Title: Cryptococcus neoformans CNAG_01224 Large subunit ribosomal protein L18-A

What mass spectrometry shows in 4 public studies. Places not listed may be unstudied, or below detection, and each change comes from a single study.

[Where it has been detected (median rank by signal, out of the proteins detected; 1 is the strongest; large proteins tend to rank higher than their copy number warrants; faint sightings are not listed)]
- cultured cells [no. 120 of 2700 (3 studies, 49 to 290)]

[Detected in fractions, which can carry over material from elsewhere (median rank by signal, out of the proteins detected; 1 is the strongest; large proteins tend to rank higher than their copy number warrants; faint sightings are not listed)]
- cultured cells, cytoplasm [no. 59 of 820 (1 study)]

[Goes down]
- DMEM at 37°C and 5% CO2 vs YPD at 30°C, wild type — Cryptococcus neoformans KN99 cells — 2.3-fold (n=4)